# Kelch repeat and BTB domain containing 11 (KBTBD11) in Bos taurus

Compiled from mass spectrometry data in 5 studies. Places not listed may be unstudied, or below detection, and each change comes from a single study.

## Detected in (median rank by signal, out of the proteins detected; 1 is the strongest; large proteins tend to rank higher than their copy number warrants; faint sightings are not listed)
- skeletal muscle	#51 of 250 (1 study)
- cerebral cortex	#550 of 1200 (1 study)
- arcuate nucleus	#1600 of 4300 (1 study)
- kidney	#2100 of 5200 (1 study)

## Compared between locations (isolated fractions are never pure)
- outer cortex region 2 vs inner cortex, in insoluble fraction of lens cortex fiber cells from bovine lenses: 2× lower (n=4)